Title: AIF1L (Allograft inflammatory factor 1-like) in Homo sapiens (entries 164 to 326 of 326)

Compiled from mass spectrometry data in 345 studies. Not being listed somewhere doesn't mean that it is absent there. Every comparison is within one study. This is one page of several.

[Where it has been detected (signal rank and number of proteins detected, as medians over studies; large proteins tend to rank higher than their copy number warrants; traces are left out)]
* HaCaT cells — no. 5200 of 9000 (2 studies)
* MCF10A cells — no. 4400 of 6500 (2 studies, 3800 to 5100)
* Huh7 cells (Homo sapiens with Severe acute respiratory syndrome coronavirus 2) — no. 4800 of 7600 (1 study)
* A375 cells — no. 5100 of 8000 (4 studies, 2100 to 5300)
* MFM223 and MDA-MB-231 cells — no. 4800 of 6900 (1 study)
* H441 cells — no. 5100 of 7700 (2 studies, 4700 to 5400)
* MD55A3 cells — no. 5100 of 7700 (1 study)
* SW1990 cells — no. 4900 of 7000 (1 study)
* prostate cancer organoids — no. 4900 of 7100 (1 study)
* LS1034 cells — no. 5400 of 7900 (1 study)
* LS180 cells — no. 6400 of 11000 (1 study)
* SK-MEL-2 cells — no. 5600 of 8000 (1 study)
* kidney tubular epithelial cells — no. 6000 of 9200 (1 study)

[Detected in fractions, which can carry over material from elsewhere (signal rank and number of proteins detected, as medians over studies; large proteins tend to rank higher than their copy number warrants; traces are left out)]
* induced pluripotent stem cells, culture medium — no. 150 of 1600 (1 study)
* retina, RIPA buffer extract — no. 630 of 4600 (1 study)
* SW480 cells, culture medium — no. 740 of 5100 (1 study)
* retina, lysis buffer extract — no. 760 of 4400 (1 study)
* hippocampus, lysis buffer extract — no. 830 of 4300 (1 study)
* hippocampus, RIPA buffer extract — no. 1100 of 4200 (1 study)

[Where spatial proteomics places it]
* actin cytoskeleton, cytosol — HEK293 cells
* cytosol, including cytoskeleton — HCC827 cells
* cytosol — HEK293 cells

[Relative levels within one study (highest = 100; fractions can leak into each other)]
* biliary tract cancer cell lines 100, endometrium cancer cell lines 77, ovary cancer cell lines 55, breast cancer cell lines 52, down to thyroid cancer cells 9
* HCC1569 cells 100, MCF7 cells 96, HCC1187 cells 79, LCC2 cells 71, down to BT-549 cells 34
* MCF7 cells 100, BT-20 cells 99, T47D cells 65, HCC1143 cells 57, down to MDA-MB-157 cells 33
* HCC1599 cells 100, SUM185PE cells 88, MDA-MB-468 cells 88, HCC1937 cells 59, down to MDA-MB-231 cells 35
* induced pluripotent stem cells 100, embryoid bodies 78, foreskin fibroblasts 12
* induced pluripotent stem cells 100, RKO cells 61, HT-29 cells 7
* embryonic stem cells 100, embryoid bodies 100, foreskin fibroblasts 32
* embryoid bodies 100, embryonic stem cells 61, foreskin fibroblasts 21
* COG-LL-394h cells 100, RPMI-8402 cells 66, A3 cells 64, MOLT-3 cells 58, down to KOPN-8 cells 3
* induced pluripotent stem cells 100
* HCT116 cells 100, HEK293T cells 89, U2OS cells 45, RPE1 cells 6
* MCF7 cells 100, Jurkat cells 26, SK-MEL-2 cells 10
* Huh-6 cells 100, HepG2 cells 82, Hep3B cells 71, Huh7 cells 62, down to PH5CH-LTm cells 6
* NCI-H1437 cells culture medium 100, NCI-H23 cells culture medium 80, NCI-H1975 cells culture medium 34
* KURAMOCHI cells 100, NIH:OVCAR-3 cells 31, OVSAHO cells 27, CaOV3 cells 16, down to IGROV1 cells 6
* fractions of neural stem cells: nucleus 100, whole 36, cytosol 27

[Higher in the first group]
* vemurafenib (24 h) vs untreated [human A375 melanoma cells]: 2.4× (n=3)
* embryoid body differentiation vs undifferentiated stem cells [embryoid bodies differentiated from human HS980 embryonic stem cells vs human HS980 embryonic stem cells]: 1.6× (n=3)
* doxycycline-induced EWSR1-FLI1 knockdown vs untreated [human EW-1 Ewing sarcoma cells with doxycycline-inducible EWSR1-FLI1 shRNA]: 1.7× (n=3)
* 5 µM FRB44 vs untreated [patient-derived GNS166 glioma stem cells cultured as adherent neural stem cell cultures]: quantified only in FRB44 (n=4)
* NDUFAF4 knockout vs wild type [human HEK293T cells]: 1.5× (n=3)
* NDUFB3 knockout vs wild type [human HEK293T cells]: 1.6× (n=3)
* HNF4A DNA-binding domain deletion vs wild type, at day 9 [hepatic progenitor cells (day 9 of differentiation) derived from human embryonic stem cells]: 1.6× (n=4)
* day 1 vs day 0 of neuronal differentiation [H9 human embryonic stem cells differentiating into induced neurons by NGN2 induction]: 2.4× (n=2)
* day 2 vs day 0 of neuronal differentiation [H9 human embryonic stem cells differentiating into induced neurons by NGN2 induction]: 2.3× (n=2)
* day 4 vs day 0 of neuronal differentiation [H9 human embryonic stem cells differentiating into induced neurons by NGN2 induction]: 1.9× (n=2)
* day 6 vs day 0 of neuronal differentiation [H9 human embryonic stem cells differentiating into induced neurons by NGN2 induction]: 1.6× (n=2)
* day 8 vs day 0 of neuronal differentiation [H9 human embryonic stem cells differentiating into induced neurons by NGN2 induction]: 1.3× (n=2)
* iPSC 201B7 vs parental dermal fibroblasts [human induced pluripotent stem cells 201B7 vs human dermal fibroblasts HDF1388 in culture]: 9.1× (n=3)
* day 7 of neuronal differentiation vs undifferentiated iPSCs [human KOLF2.1J iPSCs differentiated into neurons in culture]: 4.4× (n=5)
* day 10 of neuronal differentiation vs undifferentiated iPSCs [human KOLF2.1J iPSCs differentiated into neurons in culture]: 8.1× (n=5)
* day 14 of neuronal differentiation vs undifferentiated iPSCs [human KOLF2.1J iPSCs differentiated into neurons in culture]: 11× (n=5)
* day 21 of neuronal differentiation vs undifferentiated iPSCs [human KOLF2.1J iPSCs differentiated into neurons in culture]: 9.3× (n=5)
* day 28 of neuronal differentiation vs undifferentiated iPSCs [human KOLF2.1J iPSCs differentiated into neurons in culture]: 14× (n=5)
* differentiation day 2 (48 h) vs proliferating myoblasts (day -1) [immortalized human KM155C25 skeletal muscle satellite cells]: 1.7× (n=3)
* differentiation day 3 (72 h) vs proliferating myoblasts (day -1) [immortalized human KM155C25 skeletal muscle satellite cells]: 5.5× (n=3)
* differentiation day 4 (96 h) vs proliferating myoblasts (day -1) [immortalized human KM155C25 skeletal muscle satellite cells]: 7.2× (n=3)
* LNCaP prostate cancer cells vs benign RWPE-1 cells, both in MEM [human LNCaP prostate cancer cells vs human RWPE-1 benign prostate epithelial cells]: 2.2× (n=3)
* long-term estrogen-deprived (LTED) vs parental, both serum-starved and unstimulated [human MCF7 breast cancer cells]: 2.2× (n=3)
* tamoxifen-resistant (TAMR) vs parental, both serum-starved and unstimulated [human MCF7 breast cancer cells]: 2.4× (n=3)
* long-term estrogen-deprived (LTED) cells in their own estrogen-free medium vs parental cells in normal medium [human MCF7 breast cancer cells]: 1.7× (n=3)
* tamoxifen-resistant (TAMR) cells with 4-hydroxytamoxifen vs parental cells in normal medium [human MCF7 breast cancer cells]: 2.6× (n=3)
* IGF1 supplementation vs none, day 3 of differentiation [primary human myotubes differentiated in culture from skeletal muscle myoblasts in serum-free medium]: 2.6× (n=4)
* IGF1 supplementation vs none, day 5 of differentiation [primary human myotubes differentiated in culture from skeletal muscle myoblasts in serum-free medium]: 2.6× (n=4)
* IGF1 supplementation vs none, day 7 of differentiation [primary human myotubes differentiated in culture from skeletal muscle myoblasts in serum-free medium]: 1.5× (n=4)
* day 10 vs day 1 of differentiation, without IGF1 [primary human myotubes differentiated in culture from skeletal muscle myoblasts in serum-free medium]: 6.7× (n=4)
* day 10 vs day 1 of differentiation, with IGF1 [primary human myotubes differentiated in culture from skeletal muscle myoblasts in serum-free medium]: 11× (n=4)
* EZH2 inhibitor vs DMSO [human OCI-Ly18 diffuse large B cell lymphoma cells]: quantified only in EZH2 inhibitor (n=4)
* DOT1L inhibitor plus EZH2 inhibitor vs DMSO [human OCI-Ly18 diffuse large B cell lymphoma cells]: quantified only in Combination (n=4)
* MEK inhibitor (72 h) vs DMSO [human high-grade serous ovarian cancer cells]: 1.8× (n=3)
* 5 uM brequinar (24 h) vs DMSO [human PaTu-8988T pancreatic cancer cells]: 1.3× (n=3)
* 500 nM decitabine vs untreated [human SKOV3-IP1 ovarian cancer cells]: 1.8× (n=3)
* 10 µM L41 (72 h) vs untreated [human U251 glioblastoma cells]: 1.6× (n=3)
* 10 µM ALGERNON (72 h) vs untreated [human U251 glioblastoma cells]: 1.5× (n=3)
* reconditioning with whole blood vs decellularized [tissue-engineered human veins]: 2× (n=15)

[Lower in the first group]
* riboflavin-deficient vs 1 µM riboflavin medium, 144 h [human A375 melanoma cells]: 1.7× (n=5)
* CR-1-31-B (10 nM, 36 h) vs DMSO [human A375 melanoma cells]: 2.7× (n=4)
* BRAF-inhibitor-resistant A375R vs parental A375, both DMSO-treated [BRAF-inhibitor-resistant human A375R melanoma cells selected with PLX4032 vs human A375 melanoma cells]: 2.1× (n=4)
* cortical organoids (IDMA medium) vs undifferentiated iPSCs [10-week cortical organoids differentiated from human induced pluripotent stem cells vs human induced pluripotent stem cells (UCLiOO017-A-1 line)]: 7.4× (n=3)
* WEHI-092 (10 µM, 6 h) vs DMSO [human DLD-1 colorectal cancer cells]: 1.7× (n=5)
* WEHI-092 (6 h) vs DMSO [human DLD-1 colorectal adenocarcinoma cells]: 1.7× (n=5)
* TM9SF2 knockdown vs non-targeting shRNA control [human H460 lung cancer cells]: 1.9× (n=3)
* gefitinib-resistant HCC827/GR vs parental HCC827 [human HCC827 lung adenocarcinoma cells]: 1.7× (n=3)
* HA-tagged Orf9b expression vs mock, in wild-type cells [human HEK293 cells grown on galactose medium]: quantified only in WT mock (n=4)
* chronic heat stress 39 °C for 1 day vs 37 °C, wild type [human HEK293T cells]: 1.8× (n=3)
* 14 days on 2D polystyrene vs day 0 [CD34-positive hematopoietic stem cells from mobilized peripheral blood of healthy donors, expanded in vitro]: 5.7× (n=4)
* 14 days on 3D PDMS scaffolds vs day 0 [CD34-positive hematopoietic stem cells from mobilized peripheral blood of healthy donors, expanded in vitro]: 6.7× (n=4)
* Torin2 (24 h) vs DMSO [human HMC3 microglial cells]: 2× (n=3)
* MERS-CoV infection (24 h) vs mock [human Huh7 hepatoma cells]: 1.4× (n=3)
* Ngn2-induced neurons (18 days) vs hiPSCs [human hiPSC-derived Ngn2-induced neurons vs human hiPSCs]: 8.7× (n=2)
* 9 days of differentiation vs undifferentiated iPSCs [human iPSC-derived NGN2-induced glial-free excitatory neurons (igNeurons) differentiated from iPSCs]: quantified only in iPSC day 0 (n=3)
* day 40 neurons vs undifferentiated iPSCs [human iPSC-derived NGN2-induced glial-free excitatory neurons (igNeurons) differentiated from iPSCs]: quantified only in iPSC day 0 (n=3)
* day 7 of neuronal induction vs undifferentiated iPSCs [human iPSC-derived cells carrying doxycycline-inducible NGN2, cultured feeder-free]: 7.1× (n=3)
* day 14 of neuronal induction vs undifferentiated iPSCs [human iPSC-derived cells carrying doxycycline-inducible NGN2, cultured feeder-free]: 5.3× (n=3)
* day 17 of differentiation vs day 0 [human induced pluripotent stem cells differentiated into keratinocytes in culture]: 4.6× (n=5)
* passage 0 vs day 17 of differentiation [human induced pluripotent stem cells differentiated into keratinocytes in culture]: 3× (n=5)
* day 3 vs day 0 of doxycycline-induced NGN3 differentiation [human NGN3-inducible iPSC-derived neurons (NGN3m line) differentiated in culture]: 3.5× (n=3)
* day 5 vs day 0 of doxycycline-induced NGN3 differentiation [human NGN3-inducible iPSC-derived neurons (NGN3m line) differentiated in culture]: quantified only in Day 0 (n=3)
* day 4 of differentiation vs day 0 iPSCs [human Ff-I01 iPSCs differentiated into hepatocyte-like cells in 2D culture]: 2× (n=2)
* day 7 of differentiation vs day 0 iPSCs [human Ff-I01 iPSCs differentiated into hepatocyte-like cells in 2D culture]: 2.4× (n=3)
* day 9 of differentiation vs day 0 iPSCs [human Ff-I01 iPSCs differentiated into hepatocyte-like cells in 2D culture]: 2.6× (n=3)
* day 11 of differentiation vs day 0 iPSCs [human Ff-I01 iPSCs differentiated into hepatocyte-like cells in 2D culture]: 4.9× (n=3); this study has 3 more such comparisons
* apical-out suspension culture vs Matrigel culture, both in differentiation medium for 6 days [human jejunal enteroids derived from adult stem cells]: quantified only in Matrigel enteroids (n=4)
* 10 nM R1881 vs ethanol vehicle [human LNCaP cells grown in charcoal-stripped serum medium]: 2.3× (n=3)
* lung tumor vs normal tumor-adjacent tissue [lung tissue of non-small cell lung cancer patients]: 1.9× (n=25)
* TGF-β1 (10 days) vs untreated [human MCF10A cells]: 1.5× (n=2)
* WEHI-092 (10 µM, 24 h) vs DMSO [human MDA-MB-231 breast cancer cells]: 1.9× (n=5)
* WEHI-092 (24 h) vs DMSO [human MDA-MB-231 breast cancer cells]: 1.9× (n=5)
* differentiation time point 10 vs time point 1 [human iPSC-derived patterned motor neurons]: 6.6× (n=2)
* IFN-γ (48 h) vs no IFN-γ, both with PTP4A1 siRNA [human NCI-H1944 lung adenocarcinoma cells]: 1.3× (n=3)
* doxycycline-induced CDS2 knockout vs DMSO vehicle [human OMM2.5 uveal melanoma cells expressing Cas9 with a doxycycline-inducible CDS2 sgRNA]: 1.4× (n=3)
* day 59 duct-like organoids vs day 13 pancreatic progenitors [pancreatic cells differentiated in vitro from human embryonic stem cell line HUES8]: 2.9× (n=3)
* 500 nM brequinar (7 days) vs DMSO [human PaTu-8902 pancreatic cancer cells]: 1.4× (n=3)
* 5 uM brequinar (7 days) vs DMSO [human PaTu-8902 pancreatic cancer cells]: 1.8× (n=3)
* PC3 prostate cancer cells vs benign RWPE-1 cells, both in MEM [human PC3 prostate cancer cells vs human RWPE-1 benign prostate epithelial cells]: 1.8× (n=3)
* day 8 vs day 0 of neuronal induction, 2D culture [human ReNcell neural stem cells differentiated into neurons]: 1.5× (n=2)
* day 18 vs day 0 of neuronal induction, 2D culture [human ReNcell neural stem cells differentiated into neurons]: 1.6× (n=2)
* day 3 vs day 0 of neuronal induction, 3D culture [human ReNcell neural stem cells differentiated into neurons]: 1.8× (n=2)
* day 8 vs day 0 of neuronal induction, 3D culture [human ReNcell neural stem cells differentiated into neurons]: 2.7× (n=2)
* day 18 vs day 0 of neuronal induction, 3D culture [human ReNcell neural stem cells differentiated into neurons]: 3.1× (n=2)
* 8 days vs 0 min of differentiation [human pluripotent stem cells differentiating into cerebral organoids]: 1.3× (n=4)
* SW620 vs SW480 cells [human SW620 colorectal adenocarcinoma cells vs human SW480 colorectal adenocarcinoma cells]: 1.5× (n=3)
* day 90 vs day 60 [intact dorsal forebrain-enriched telencephalic organoids grown from human H9 embryonic stem cells]: 1.5× (n=3)
* temozolomide for 6 days vs untreated [human U251 glioblastoma cells under continuous temozolomide treatment]: 1.5× (n=5)
* temozolomide for 10 days vs untreated [human U251 glioblastoma cells under continuous temozolomide treatment]: 1.5× (n=5)
* temozolomide for 21 days vs untreated [human U251 glioblastoma cells under continuous temozolomide treatment]: 2.5× (n=5)
* 1 mM glyoxal (48 h) vs untreated [primary human umbilical vein endothelial cells (HUVEC)]: 3.2× (n=4)

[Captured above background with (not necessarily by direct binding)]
* anti-CCT3 IP vs mock IgG IP, nuclear fraction [pull-downs from the nuclear fraction of DSP-crosslinked human HEK293-F cells]: quantified only in nucleus CCT3 (n=4)
* RPL19-9xFLAG pull-down vs parental HEK293T pull-down [anti-FLAG pull-downs from human HEK293T cells]: 2.2× (n=4)
* MCP-BEL1-VP16x2 pull-down vs unfused MCP pull-down [anti-FLAG pull-downs from human HEK293T cells expressing dCas9 and a CXCR4-targeting gRNA]: quantified only in BEL1-VP16x2 (n=4)
* MCP-VP16x2-BEL1 pull-down vs unfused MCP pull-down [anti-FLAG pull-downs from human HEK293T cells expressing dCas9 and a CXCR4-targeting gRNA]: quantified only in VP16x2-BEL1 (n=4)
* MCP-VIRF2-ICP4-11-MLLx3 pull-down vs unfused MCP pull-down [anti-FLAG pull-downs from human HEK293T cells expressing dCas9 and a CXCR4-targeting gRNA]: quantified only in VIRF2-ICP4-MLLx3 (n=4)
* His6-Max pull-down vs His6-GFP control pull-down [His6-tagged bait pull-downs on m-IMAC columns from human MCF-7 cell lysate]: 5.4× (n=3, technical repeats)

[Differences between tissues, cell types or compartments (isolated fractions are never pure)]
* primary adipocytes vs stromal vascular fraction [Homo sapiens]: 2.2× lower (n=7)
* CAF secretome vs colorectal cancer cell secretome [Homo sapiens culture medium]: 1.4× higher (n=9)
* isolated cerebral vessels vs bulk cortical tissue [cortical brain tissue of healthy adult humans]: 5.1× higher (n=4)
* fibroblasts vs iPSCs [Homo sapiens]: 8.1× lower (n=3)
* foreskin fibroblasts vs H9 embryonic stem cells [Homo sapiens]: 3.1× lower (n=3)
* foreskin fibroblasts vs HS980 embryonic stem cells [Homo sapiens]: 2.9× lower (n=3)
* HepG2 cells vs PH5CH hepatocytes [Homo sapiens]: 2.6× higher (n=3)
* HT-29 cells vs iPSCs [Homo sapiens]: 15× lower (n=3)
* HUVECs vs iPSCs [Homo sapiens]: quantified only in iPSC (n=3)
* hiPS cells vs HEK293 cells, both carrying inducible KRAB-dCas9 [Homo sapiens]: 37× higher (n=3)
* KURAMOCHI vs OVSAHO cells [Homo sapiens]: 3.7× higher (n=6)
* KURAMOCHI vs NIHOVCAR3 cells [Homo sapiens]: 3.2× higher (n=6)
* KURAMOCHI vs CAOV3 cells [Homo sapiens]: 6.1× higher (n=6)
* CD44-negative GLAST-negative oligodendrocyte-like cells vs CD44-positive GLAST-positive astrocyte-like cells [sorted cells of the IDH1-mutant astrocytoma-derived line LGG275 after growth factor withdrawal]: 1.6× higher (n=3)
* nucleus vs whole cell input [human neural stem cells]: 2.8× higher (n=4)
* nucleus vs cytosol [human neural stem cells]: 3.6× higher (n=4)
* hSYN1::dTomato+ neurons vs SOX2::EGFP+ progenitors at day 40 [Homo sapiens]: 2.7× lower (n=3)
* hSYN1::dTomato+ neurons vs SOX2::EGFP+ progenitors at day 60 [Homo sapiens]: 3.6× lower (n=3)
* hSYN1::dTomato+ neurons vs SOX2::EGFP+ progenitors at day 90 [Homo sapiens]: 4× lower (n=3)
* hSYN1::dTomato+ neurons vs SOX2::EGFP+ progenitors at day 120 [Homo sapiens]: 3.5× lower (n=3)
* RKO cells vs iPSCs [Homo sapiens]: 1.7× lower (n=3)
* whole adipose tissue vs stromal vascular fraction [Homo sapiens]: 1.6× lower (n=7)

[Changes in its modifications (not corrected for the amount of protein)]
* S133 phosphorylation (Q9BQI0): 8 days vs 0 min of differentiation [human pluripotent stem cells differentiating into cerebral organoids]: 1.4× lower (n=4)
* S134 phosphorylation (Q9BQI0): cisplatin for 24 h vs untreated, V5 control cells [human OVCAR5 ovarian cancer cells]: 2× higher (n=4)
* S134 phosphorylation (Q9BQI0): 8 days vs 0 min of differentiation [human pluripotent stem cells differentiating into cerebral organoids]: 1.4× lower (n=4)
* S134 phosphorylation (Q9BQI0): LB-100 (4 µM, 12 h) vs untreated [human SW-480 colorectal adenocarcinoma cells]: 3.5× higher (n=4)
* S134 phosphorylation (Q9BQI0): 10 µM L41 (72 h) vs untreated [human U251 glioblastoma cells]: 1.9× higher (n=4)
* S134 phosphorylation (Q9BQI0): 10 µM ALGERNON (72 h) vs untreated [human U251 glioblastoma cells]: 2.2× higher (n=4)